# Homo sapiens TRAPPC1 Trafficking protein particle complex subunit 1 (entries 1 to 175 of 350)

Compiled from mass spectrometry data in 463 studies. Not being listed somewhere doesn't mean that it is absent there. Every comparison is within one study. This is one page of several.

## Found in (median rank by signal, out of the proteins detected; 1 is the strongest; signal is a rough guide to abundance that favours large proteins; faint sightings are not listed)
  soleus muscle	#920 of 5800 (1 study)
  medulloblastoma tumor	#1300 of 8300 (1 study)
  pelvis bone marrow	#1200 of 5500 (1 study)
  VL-17A cells	#1400 of 6100 (1 study)
  IMR-90 cells	#1600 of 7500 (1 study)
  germinal vesicle oocytes	#1500 of 6000 (1 study)
  pancreas	#1400 of 5400 (2 studies, 540 to 2200)
  frontal cortex	#1500 of 5500 (2 studies, 1400 to 1600)
  pancreatic islets	#1700 of 6900 (1 study)
  colorectal tumor	#2000 of 10000 (1 study)
  neurons	#1600 of 5800 (1 study)
  colorectal cancer organoids	#1700 of 6400 (1 study)
  A375R cells	#1700 of 5600 (1 study)
  lymphoma cell lines	#2100 of 9100 (1 study)
  leukemic stem/progenitor cells	#2000 of 7800 (1 study)
  cardiac endothelial cells	#2100 of 8400 (1 study)
  blood outgrowth endothelial cells	#2100 of 8300 (1 study)
  MFM223 and MDA-MB-231 cells	#2000 of 6900 (1 study)
  Purkinje cells	#1400 of 3400 (1 study)
  prostate cancer cells	#2300 of 9600 (1 study)
  double-positive cells	#1800 of 5800 (1 study)
  limbal epithelial stem cells	#1500 of 4100 (1 study)
  mobilized peripheral blood CD34+ cells	#2200 of 8300 (1 study)
  iPSC-derived midbrain dopaminergic neurons	#2000 of 6800 (2 studies, 1600 to 2400)
  liver endothelial cells	#2200 of 8400 (1 study)
  2-cell embryo	#1900 of 6100 (1 study)
  platelets	#1500 of 3800 (2 studies, 770 to 2300)
  lentoid bodies	#2300 of 8700 (1 study)
  kidney endothelial cells	#2300 of 8500 (1 study)
  MV4-11 cells	#2100 of 7000 (4 studies, 1400 to 2400)
  patient-derived tumoroids	#2100 of 6600 (1 study)
  iPSC-derived endothelial cells	#2100 of 6700 (1 study)
  melanoma cells	#2100 of 6100 (2 studies)
  endothelial colony forming cells	#2400 of 8300 (1 study)
  iPSC-derived dopaminergic neurons	#2500 of 8800 (1 study)
  exocrine pancreas	#2200 of 6700 (1 study)
  AGS cells	#2000 of 5300 (3 studies, 1800 to 2800)
  OV81.2 cells	#2300 of 7200 (1 study)
  skin fibroblasts	#2100 of 5700 (3 studies, 1500 to 5900)
  skin	#1900 of 5000 (4 studies, 1200 to 2900)
  lung adenocarcinoma cells	#2300 of 7100 (2 studies, 2000 to 2700)
  neutrophils	#2000 of 5000 (1 study)
  QBI-293 cells	#2300 of 7000 (1 study)
  skin tumor	#2200 of 6500 (1 study)
  lung endothelial cells	#2600 of 8500 (1 study)
  brain endothelial cells	#2600 of 8500 (1 study)
  temporal cortex	#2000 of 4800 (2 studies, 1800 to 2100)
  BT-474 cells	#2600 of 8000 (2 studies, 1800 to 3300)
  white matter	#2100 of 5200 (2 studies, 2000 to 2100)
  iPSC-derived neurons	#2500 of 7500 (4 studies, 2200 to 4200)
  aortic endothelial cells	#2700 of 8600 (1 study)
  induced neurons	#2600 of 7600 (3 studies, 1100 to 3200)
  CD8+ CAR-T cells	#2400 of 6400 (1 study)
  breast tumor	#2000 of 4500 (4 studies, 1800 to 3800)
  brainstem	#1900 of 4000 (1 study)
  AML cells	#2300 of 6000 (3 studies, 1400 to 4200)
  oocytes	#1300 of 1900 (1 study)
  intestine	#1600 of 2600 (1 study)
  OCI-AML3 cells	#2000 of 4100 (1 study)
  HEK293T cells	#2700 of 7100 (20 studies, middle half 2200 to 3200)
  monocyte-derived macrophages	#2400 of 5700 (5 studies, 1100 to 2700)
  stratum corneum	#1900 of 3500 (1 study)
  pheochromocytoma cells	#1900 of 3600 (1 study)
  skin organoid epidermis	#2700 of 7100 (1 study)
  glioblastoma	#2900 of 8300 (2 studies, 2000 to 3800)
  pelvis	#2300 of 5400 (1 study)
  medulloblastoma	#2800 of 7700 (2 studies, 1200 to 4400)
  HUVEC	#2800 of 7500 (4 studies, 2100 to 3900)
  T cells	#1700 of 3000 (3 studies, 1500 to 3600)
  neural progenitor cells	#2600 of 6500 (2 studies, 2100 to 3100)
  iPSC-derived macrophages	#2300 of 5300 (3 studies, 2300 to 5800)
  meninges	#1800 of 3100 (1 study)
  telencephalic organoids	#2500 of 5900 (1 study)
  trophectoderm-like cells	#3000 of 8600 (1 study)
  H1299 cells	#2800 of 7500 (2 studies, 2300 to 3400)
  femoral artery	#2000 of 3600 (1 study)
  Ramos cells	#2400 of 5500 (4 studies, 2300 to 3400)
  SK-N-BE(2) cells	#2900 of 7600 (1 study)
  thoracic aorta	#2800 of 6800 (1 study)
  Jurkat cells	#2700 of 6700 (12 studies, middle half 2300 to 3500)
  sperm	#2800 of 6800 (2 studies, 2300 to 3200)
  HT-29 cells	#3200 of 9100 (3 studies, 3000 to 4400)
  jejunal enteroids	#2800 of 6700 (1 study)
  brain	#2500 of 5500 (2 studies, 2200 to 2700)
  MCF-7 cells	#2900 of 7400 (11 studies, middle half 2700 to 4100)
  cerebral cortex	#2600 of 6100 (2 studies, 1200 to 4100)
  jejunal enterocytes	#2700 of 6200 (1 study)
  macrophages	#2000 of 3600 (2 studies, 1700 to 2400)
  keratinocytes	#2300 of 4400 (2 studies, 1900 to 2600)
  blood neutrophils	#2200 of 4000 (6 studies, 1800 to 2400)
  HFF-1 cells	#2800 of 6500 (2 studies, 2700 to 2800)
  blood	#2000 of 3400 (1 study)
  rectal cancer	#2200 of 4000 (1 study)
  LP-1 cells	#3100 of 8100 (1 study)
  kidney	#2600 of 5400 (2 studies, 2300 to 2800)
  lung	#3300 of 8800 (3 studies, 3200 to 3700)
  NCI-H660 cells	#3400 of 9500 (1 study)
  umbilical vein endothelial cells	#2700 of 6200 (2 studies, 2200 to 3300)
  choroid plexus organoids	#2800 of 6300 (1 study)
  THP-1 macrophages	#2600 of 5500 (3 studies, 2200 to 3200)
  LNCaP cells	#2900 of 6600 (3 studies, 2400 to 3700)
  memory T cells	#2600 of 5500 (1 study)
  teratoma	#2100 of 3400 (1 study)
  skull bone marrow	#2400 of 4300 (1 study)
  DU145 cells	#2800 of 6200 (2 studies, 2700 to 3000)
  MCF10A cells	#3100 of 7400 (3 studies, 2400 to 3700)
  22Rv1 cells	#2900 of 6300 (4 studies, 1800 to 4000)
  breast	#3100 of 7300 (1 study)
  intestinal organoid monolayers (Homo sapiens with microbial community)	#2900 of 6300 (1 study)
  A549 cells	#3200 of 7700 (10 studies, middle half 2800 to 4500)
  A2780 cells	#3200 of 7600 (2 studies, 3200 to 3300)
  HMy2.C1R cells	#3300 of 7700 (1 study)
  placenta barrier model	#3200 of 7000 (1 study)
  lung microvascular endothelial cells	#2500 of 4600 (1 study)
  MM.1S cells	#3100 of 6900 (4 studies, 2900 to 5700)
  adrenal gland	#3100 of 6900 (2 studies, 2200 to 4000)
  MEG-01 cells	#3200 of 7300 (2 studies, 3000 to 3400)
  mature monocyte-derived dendritic cells	#2300 of 3800 (1 study)
  brain microvascular endothelial cells	#2700 of 5100 (4 studies, 2500 to 4100)
  iPS cells	#3200 of 7100 (2 studies, 2900 to 3500)
  hESC-derived organoids	#3200 of 7200 (1 study)
  DLD-1 cells	#3300 of 7800 (4 studies, 2500 to 4800)
  prostate cancer organoids	#3200 of 7100 (1 study)
  U2OS cells	#3600 of 8700 (3 studies, 2400 to 4300)
  SaOS-2 cells	#2800 of 5400 (2 studies, 2400 to 3200)
  vertebra bone marrow	#2800 of 5400 (1 study)
  iPSC-derived midbrain progenitor cells	#3100 of 6700 (1 study)
  CD4+CCR6+ T cells	#2700 of 5000 (1 study)
  T47D cells	#3000 of 5700 (4 studies, 1800 to 4100)
  carotid atherosclerotic plaque	#2600 of 4400 (1 study)
  peripheral blood mononuclear cells	#3100 of 6300 (3 studies, 2900 to 3300)
  heart	#2600 of 4200 (1 study)
  SK-OV-3 cells	#2700 of 4800 (1 study)
  naive T cells	#2900 of 5400 (1 study)
  HepG2 cells	#3500 of 7700 (13 studies, middle half 2900 to 4200)
  HEK293A cells	#2600 of 4400 (1 study)
  iPSC-derived cardiomyocytes	#3200 of 6400 (4 studies, 2800 to 4100)
  OPM-2 cells	#3600 of 8100 (1 study)
  skull	#2300 of 3300 (1 study)
  HCT116 cells	#3600 of 8300 (7 studies, 2600 to 5700)
  SW480 cells	#3500 of 7900 (5 studies, 2400 to 4200)
  pluripotent stem cells	#3000 of 5600 (1 study)
  H441 cells	#3500 of 7700 (2 studies, 3400 to 3700)
  Panc-1 cells	#3200 of 6600 (5 studies, 2900 to 3300)
  HEK293 Flp-In cells	#3700 of 8400 (1 study)
  Flp-In 293 cells	#3500 of 7700 (1 study)
  anterior lens capsule	#3000 of 5500 (1 study)
  organotypic epidermis	#3300 of 6700 (1 study)
  left ventricle	#3300 of 6700 (2 studies, 3200 to 3400)
  monocyte-derived mature dendritic cells (Homo sapiens with Human alphaherpesvirus 2)	#2500 of 3800 (1 study)
  skeletal muscle	#2900 of 5100 (1 study)
  EA.hy926 cells	#3600 of 7900 (2 studies, 3500 to 3700)
  jejunal mucosa	#3300 of 6400 (1 study)
  induced pluripotent stem cells	#3600 of 7900 (11 studies, middle half 3300 to 3800)
  monocyte-derived mature dendritic cells	#2600 of 3900 (1 study)
  BE(2)-C cells	#3600 of 7400 (1 study)
  CD4+ CAR-T cells	#2900 of 5100 (1 study)
  A375 cells	#3400 of 6800 (7 studies, 1400 to 5400)
  iPSC-derived cardiac cells	#3400 of 6800 (1 study)
  PC-3 cells	#3500 of 7200 (4 studies, 2200 to 3800)
  bronchoalveolar lavage fluid	#2800 of 4600 (1 study)
  COR-L24 cells	#3800 of 8500 (1 study)
  JeKo-1 cells	#3100 of 5500 (1 study)
  NCI-H2030 cells	#3700 of 7900 (1 study)
  HCC1937 cells	#2700 of 4100 (1 study)
  AC16 cells	#3400 of 6500 (2 studies)
  lung tumor	#3500 of 6800 (2 studies, 2500 to 4500)
  SW1990 cells	#3500 of 7000 (1 study)
  Calu-3 cells (Homo sapiens with Severe acute respiratory syndrome coronavirus 2)	#3600 of 7400 (3 studies, 2600 to 4500)
  HCT-15 cells	#3200 of 5900 (2 studies, 2400 to 4100)
  cultured cancer cells	#3900 of 8300 (1 study)
  MelJuSo cells	#3500 of 6700 (1 study)
  mature monocyte-derived dendritic cells (Homo sapiens with human herpesvirus 1)	#2600 of 3800 (1 study)
  LNCaP AI cells	#3500 of 6700 (1 study)
  HEK293 cells	#3600 of 7200 (23 studies, middle half 3200 to 4100)